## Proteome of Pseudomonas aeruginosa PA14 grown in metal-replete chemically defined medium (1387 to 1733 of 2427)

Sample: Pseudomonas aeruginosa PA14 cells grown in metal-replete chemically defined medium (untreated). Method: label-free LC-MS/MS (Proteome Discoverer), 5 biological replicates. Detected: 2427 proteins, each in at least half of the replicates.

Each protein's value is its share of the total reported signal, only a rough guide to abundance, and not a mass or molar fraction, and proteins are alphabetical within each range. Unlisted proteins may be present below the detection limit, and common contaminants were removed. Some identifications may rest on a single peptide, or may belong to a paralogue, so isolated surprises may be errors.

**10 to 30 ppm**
aguA (Agmatine deiminase); apaG (Protein ApaG); apaH (Bis(5'-nucleosyl)-tetraphosphatase, symmetrical); bpt (Aspartate/glutamate leucyltransferase); cca (Multifunctional CCA protein); cysG (Siroheme synthase); dgcP (Diguanylate cyclase DgcP); dppA4 (Di/tripeptide-binding protein 4); dppD (Di/tripeptide transport ATP-binding protein DppD); dtd (D-aminoacyl-tRNA deacylase); dxr (1-deoxy-D-xylulose 5-phosphate reductoisomerase); engB (Probable GTP-binding protein EngB); gmhA (Phosphoheptose isomerase); hchA (Protein/nucleic acid deglycase HchA); hisF (Imidazole glycerol phosphate synthase subunit HisF); hldD (ADP-L-glycero-D-manno-heptose-6-epimerase); hslO (33 kDa chaperonin); leuC (3-isopropylmalate dehydratase large subunit); lpxH (UDP-2,3-diacylglucosamine hydrolase); metXS (Homoserine O-succinyltransferase); minE (Cell division topological specificity factor); mltF (Membrane-bound lytic murein transglycosylase F); moaC (Cyclic pyranopterin monophosphate synthase).
mtnB (Methylthioribulose-1-phosphate dehydratase); nfuA (Fe/S biogenesis protein NfuA); nudC (NAD-capped RNA hydrolase NudC); PA14_00060 (acyltransferase); PA14_00480 (DUF1161 domain-containing protein); PA14_00570 (lipoprotein); PA14_00940 (Type VI secretion system baseplate subunit TssK); PA14_01240 (carbonic anhydrase); PA14_01540 (Lipoprotein); PA14_02180 (chemotaxis-specific methylesterase); PA14_02230 (purine-binding chemotaxis protein); PA14_02270 (chemotaxis transducer); PA14_03650 (sulfate transport protein CysA); PA14_03950 (polyamine transport protein PotH); PA14_03960 (polyamine transport protein PotI); PA14_04510 (G domain-containing protein); PA14_04520 (DUF2868 domain-containing protein); PA14_04730 (gamma-glutamyltranspeptidase); PA14_04860 (methyltransferase); PA14_05130 (Putative YGGT family protein); PA14_05150 (pyrroline-5-carboxylate reductase); PA14_05660 (transcriptional regulator); PA14_05690 (cytosine deaminase).
PA14_05820 (Putative acyl-CoA transferase); PA14_05970 (Retropepsin-like aspartic endopeptidase domain-containing protein); PA14_06340 (molybdenum transport regulator); PA14_06720 (heme d1 biosynthesis protein NirF); PA14_06870 (transcriptional regulator Dnr); PA14_07020 (Putative membrane protein); PA14_07030 (cytochrome c'); PA14_07730 (dimethyladenosine transferase); PA14_07780 (N-acetylmuramate/N-acetylglucosamine kinase); PA14_07960 (transcriptional regulator PrtR); PA14_08090 (phage tail tube protein); PA14_08430 (Uncharacterized AAA domain-containing protein ycf46); PA14_08450 (Putative membrane protein); PA14_08490 (Uncharacterized protein); PA14_09350 (hypothetical protein); PA14_09370 (Putative membrane protein); PA14_09460 (phenazine biosynthesis protein PhzC); PA14_09890 (peptidyl-prolyl cis-trans isomerase C2); PA14_09970 (type I ferripyoverdine receptor, FpvB); PA14_10560 (DUF934 domain-containing protein); PA14_10770 (sensor/response regulator hybrid); PA14_11010 (DUF2218 domain-containing protein); PA14_11260 (epimerase).
PA14_11410 (riboflavin synthase subunit alpha); PA14_11680 (two-component regulator); PA14_11690 (inorganic pyrophosphatase); PA14_12080 (soluble lytic transglycosylase B); PA14_12740 (DUF2076 domain-containing protein); PA14_13010 (Methionine ABC transporter substrate-binding protein); PA14_13650 (Putative sugar phosphatase); PA14_13710 (Multidrug transporter); PA14_14130 (SnoaL-like domain-containing protein); PA14_14140 (Glutathione S-transferase family protein); PA14_14500 (hypothetical protein); PA14_14510 (hypothetical protein); PA14_14750 (iron-binding protein IscA); PA14_14810 (Fe-S assembly protein IscX); PA14_15020 (DUF5629 domain-containing protein); PA14_15080 (Putative iron-regulated membrane protein); PA14_15350 (integrase); PA14_15360 (Uncharacterized protein); PA14_15460 (mercuric reductase); PA14_16180 (Flotillin family protein); PA14_16190 (AAA family ATPase); PA14_16370 (Putative membrane protein); PA14_16470 (chemotaxis sensor/effector fusion protein).
PA14_16500 (two-component response regulator); PA14_16870 (ABC transporter ATP-binding protein); PA14_17120 (phosphatidate cytidylyltransferase); PA14_17410 (esterase); PA14_17470 (hypothetical protein); PA14_17490 (ferredoxin I); PA14_17520 (hypothetical protein); PA14_18590 (UPF0246 protein PA14_18590); PA14_18600 (ABC transporter ATP-binding protein); PA14_19230 (hypothetical protein); PA14_19380 (transcriptional regulator); PA14_19610 (SMc04008-like domain-containing protein); PA14_19740 (enoyl-CoA hydratase); PA14_19920 (branched-chain alpha-keto acid dehydrogenase subunit E2); PA14_20980 (short chain dehydrogenas); PA14_21000 (Phthiocerol/phthiodiolone dimycocerosyl transferase); PA14_21010 (FAD-dependent monooxygenase); PA14_22000 (pseudouridine synthase); PA14_22270 (recombinase); PA14_22310 (Uncharacterized protein); PA14_22460 (alpha/beta hydrolase); PA14_22480 (3-phosphoglycerate kinase); PA14_22670 (ABC transporter ATP-binding protein).
PA14_23290 (histidinol-phosphate aminotransferase); PA14_23430 (Putative heparinase); PA14_23460 (group 4 glycosyl transferase); PA14_23630 (Putative thioesterase); PA14_23650 (short chain dehydrogenase); PA14_24080 (general secretion pathway protein L); PA14_24150 (CN hydrolase domain-containing protein); PA14_24260 (DUF2797 domain-containing protein); PA14_24675 (S-adenosylmethionine-dependent methyltransferase domain-containing protein); PA14_24690 (D-alanyl-D-alanine carboxypeptidase); PA14_24940 (Putative oxidase); PA14_25180 (transcriptional regulator PsrA); PA14_25210 (5'-methylthioadenosine phosphorylase); PA14_25430 (hypothetical protein); PA14_25500 (hypothetical protein); PA14_25650 (malonyl-CoA-ACP transacylase); PA14_25730 (hypothetical protein); PA14_25970 (cobaltochelatase subunit CobN); PA14_26480 (precorrin-6y-dependent methyltransferase CobL); PA14_26700 (acyl-CoA dehydrogenase); PA14_26780 (DUF2897 family protein); PA14_26940 (CHAD domain-containing protein); PA14_26960 (Putative acyl-CoA thioesterase).
PA14_27070 (Putative membrane protein); PA14_27130 (transcription elongation factor GreB); PA14_27330 (phospho-2-dehydro-3-deoxyheptonate aldolase); PA14_27590 (Uncharacterized protein); PA14_27710 (Dehydrogenase); PA14_27720 (Uncharacterized protein); PA14_27950 (Putative anti-anti-sigma factor); PA14_28340 (Putative peroxidase); PA14_28800 (Fido domain-containing protein); PA14_28840 (helicase); PA14_29150 (CENP-V/GFA domain-containing protein); PA14_29240 (hydrolase); PA14_29410 (serine/threonine dehydratase); PA14_29820 (Putative exported protein); PA14_29850 (NADH dehydrogenase subunit N); PA14_29880 (NADH dehydrogenase subunit L); PA14_30100 (JmjC domain-containing protein); PA14_30770 (AsnC family transcriptional regulator); PA14_30830 (two-component response regulator); PA14_30840 (signal transduction histidine kinase); PA14_31060 (Penicillinase repressor); PA14_31290 (PA-I galactophilic lectin); PA14_31390 (RcnB family protein).
PA14_31560 (LysR family transcriptional regulator); PA14_32890 (Lipoprotein YgdI/YgdR-like SH3-like domain-containing protein); PA14_33030 (L-serine dehydratase); PA14_33130 (cation-transporting P-type ATPase); PA14_33500 (diaminobutyrate--2-oxoglutarate aminotransferase); PA14_33560 (adhesion protein); PA14_33690 (pyoverdine biosynthesis protein PvdE); PA14_33700 (pyoverdine synthetase F); PA14_33730 (dipeptidase); PA14_33810 (L-ornithine N5-oxygenase); PA14_33820 (penicillin acylase-related protein); PA14_34500 (ABC transporter ATP-binding protein); PA14_34830 (regulatory protein); PA14_35320 (2-hydroxyacid dehydrogenase); PA14_35760 (N-acetyltransferase domain-containing protein); PA14_35840 (Uncharacterized protein PA14_35840); PA14_35880 (gamma-aminobutyraldehyde dehydrogenase); PA14_35890 (diaminobutyrate--2-oxoglutarate aminotransferase); PA14_36530 (DUF2383 domain-containing protein); PA14_36590 (4-alpha-glucanotransferase); PA14_36870 (short-chain dehydrogenase); PA14_37010 (fimbrial subunit CupA4); PA14_37340 (thiamine pyrophosphate protein).
PA14_37770 (hydrolase); PA14_38340 (ring-cleaving dioxygenase); PA14_38430 (regulatory gene of gnyRDBHAL cluster, GnyR); PA14_38490 (hydroxymethylglutaryl-CoA lyase); PA14_38570 (transcriptional regulator); PA14_39280 (ribokinase); PA14_39410 (Putative acetyltransferase); PA14_39440 (Cytochrome c domain-containing protein); PA14_39650 (TonB-dependent receptor); PA14_39660 (Methyltransferase domain-containing protein); PA14_40280 (Peptidase); PA14_40710 (DUF1883 domain-containing protein); PA14_40780 (DUF934 domain-containing protein); PA14_41640 (Putative 4-hydroxy-4-methyl-2-oxoglutarate aldolase); PA14_41970 (Macro domain-containing protein); PA14_41980 (Lipoprotein); PA14_42020 (hypothetical protein); PA14_42090 (acetyl-CoA acetyltransferase); PA14_42230 (beta-glucosidase); PA14_42380 (hypothetical protein); PA14_42450 (translocator protein PopB); PA14_42860 (Bacteriohemerythrin); PA14_43130 (aminotransferase).
PA14_43350 (two-component sensor KdpD); PA14_43600 (Putative thioesterase); PA14_43900 (Lipoprotein); PA14_44120 (3-hydroxyisobutyrate dehydrogenase); PA14_44770 (guanine deaminase); PA14_44980 (TetR family transcriptional regulator); PA14_45290 (cytochrome C-type biogenesis protein CcmH); PA14_45560 (flagellar motor protein); PA14_45810 (flagellar basal body-associated protein FliL); PA14_45840 (YecA family protein); PA14_45930 (EAL domain-containing protein); PA14_46240 (Putative mechanosensitive ion channel family protein); PA14_46440 (acetyltransferase); PA14_46620 (pyridine nucleotide-disulfide oxidoreductase); PA14_46930 (ABC transporter permease); PA14_47330 (hypothetical protein); PA14_47350 (Uncharacterized protein); PA14_47360 (oligopeptidase); PA14_48140 (hypothetical protein); PA14_48400 (Uncharacterized protein); PA14_48610 (sparagine synthase); PA14_49170 (two-component sensor PhoQ); PA14_49390 (rRNA methyltransferase).
PA14_50130 (flagellar motor switch protein G); PA14_50140 (flagellar MS-ring protein); PA14_50450 (flagellar hook protein FlgE); PA14_50630 (Lipoprotein); PA14_50930 (Uncharacterized protein); PA14_51205 (transcriptional regulator); PA14_51220 (glycosyl transferase family protein); PA14_51270 (dihydrodipicolinate synthase); PA14_51320 (Putative beta-barrel assembly-enhancing protease); PA14_51690 (hypothetical protein); PA14_51930 (thioredoxin); PA14_52010 (DNA replication initiation factor); PA14_52260 (sensor/response regulator hybrid); PA14_52270 (D-lactate dehydrogenase); PA14_52350 (Phosphatidylglycerol lysyltransferase); PA14_52640 (Topoisomerase II); PA14_52760 (hypothetical protein); PA14_52980 (transcriptional regulator PhhR); PA14_52990 (phenylalanine 4-monooxygenase); PA14_53110 (oxidoreductase); PA14_53190 (morphogene protein BolA); PA14_53290 (thioredoxin reductase 2); PA14_54080 (peptidoglycan glycosyltransferase).
PA14_54420 (anti-sigma factor MucA); PA14_54430 (RNA polymerase sigma factor AlgU); PA14_54810 (L,D-TPase catalytic domain-containing protein); PA14_56040 (Putative deacetylase); PA14_56220 (Putative universal stress protein); PA14_56450 (amidase); PA14_56720 (oxidoreductase); PA14_56900 (nicotinate phosphoribosyltransferase); PA14_57170 (two-component sensor); PA14_57180 (Corrinoid adenosyltransferase); PA14_57520 (ClpXP protease specificity-enhancing factor); PA14_57650 (hypothetical protein); PA14_57870 (ABC transporter permease); PA14_57880 (ABC transporter ATP-binding protein); PA14_57910 (hypothetical protein); PA14_58060 (hypothetical protein); PA14_58080 (Putative carbon-nitrogen hydrolase); PA14_58130 (rod shape-determining protein MreC); PA14_58320 (two-component sensor); PA14_58410 (glycine-glutamate dipeptide porin OpdP); PA14_58760 (type 4 fimbrial biogenesis protein pilC); PA14_58840 (DUF1780 domain-containing protein); PA14_59150 (single-stranded DNA-binding protein).
PA14_60120 (deoxycytidine deaminase); PA14_60270 (glycine/D-amino acid oxidases); PA14_60320 (type 4 fimbrial biogenesis protein PilE); PA14_60380 (bifunctional riboflavin kinase/FMN adenylyltransferase); PA14_60580 (DUF4105 domain-containing protein); PA14_61680 (S-adenosylmethionine-dependent methyltransferase, PrmC); PA14_61860 (carbonic anhydrase); PA14_62110 (sulfite oxidase subunit YedY); PA14_62190 (Tetratricopeptide repeat protein); PA14_62270 (hypothetical protein); PA14_62810 (preprotein translocase subunit SecG); PA14_63160 (PmrB: two-component regulator system signal sensor kinase PmrB); PA14_63280 (transcriptional regulator); PA14_63290 (hypothetical protein); PA14_64050 (two-component response regulator); PA14_64060 (chemotaxis transducer); PA14_64080 (thiol:disulfide interchange protein); PA14_64170 (Zinc finger/thioredoxin putative domain-containing protein); PA14_64440 (Oxaloacetate decarboxylase); PA14_64740 (aldehyde dehydrogenase); PA14_65110 (biosynthetic alanine racemase); PA14_65390 (hypothetical protein); PA14_65640 (Phytase-like domain-containing protein).
PA14_66090 (Putative toluene tolerance protein); PA14_66200 (hypothetical protein); PA14_66210 (hypothetical protein); PA14_66220 (lipopolysaccharide kinase WaaP); PA14_66400 (potassium efflux protein KefA); PA14_66460 (Putative universal stress protein); PA14_66560 (glutamate synthase subunit beta); PA14_66630 (type 4 fimbrial biogenesis protein PilP); PA14_66690 (protease); PA14_66910 (hypothetical protein); PA14_67410 (HutD family protein); PA14_67920 (imidazole glycerol phosphate synthase subunit HisH); PA14_68620 (Phosphatidic acid phosphatase type 2/haloperoxidase domain-containing protein); PA14_68640 (Retropepsin-like aspartic endopeptidase domain-containing protein); PA14_68680 (two-component sensor EnvZ); PA14_68860 (glycine cleavage system protein H); PA14_69700 (DUF484 family protein); PA14_69780 (YjbQ family protein); PA14_70010 (Putative endoribonuclease L-PSP family protein); PA14_70160 (omega amino acid--pyruvate transaminase); PA14_70350 (Putative thioesterase); PA14_70740 (Putative exported protein); PA14_70770 (Putative metal ion transporter).
PA14_71230 (Nuclear transport factor 2 family protein); PA14_71620 (phosphoribosylaminoimidazole carboxylase catalytic subunit); PA14_71670 (Putative membrane protein); PA14_71820 (peptidase); PA14_72000 (oxidoreductase Rmd); PA14_72400 (N-acetylmuramoyl-L-alanine amidase family protein); PA14_72460 (cytochrome c4); PA14_73060 (hypothetical protein); PA14_73070 (dihydroorotase); PA14_73140 (Putative cyclopropan-fatty-acyl-phospholipid synthase); PA14_73350 (chromosome partitioning protein Soj); pdxJ (Pyridoxine 5'-phosphate synthase); prmA (Ribosomal protein L11 methyltransferase); pyrF (Orotidine 5'-phosphate decarboxylase); rimK (Probable alpha-L-glutamate ligase); rlmM (Ribosomal RNA large subunit methyltransferase M); rnc (Ribonuclease 3); rnhA (Ribonuclease H); rpmE2 (Large ribosomal subunit protein bL31B); sprT (Protein SprT); thyA (Thymidylate synthase); trhO (tRNA uridine(34) hydroxylase); trpA (Tryptophan synthase alpha chain).
ung (Uracil-DNA glycosylase); uvrC (UvrABC system protein C).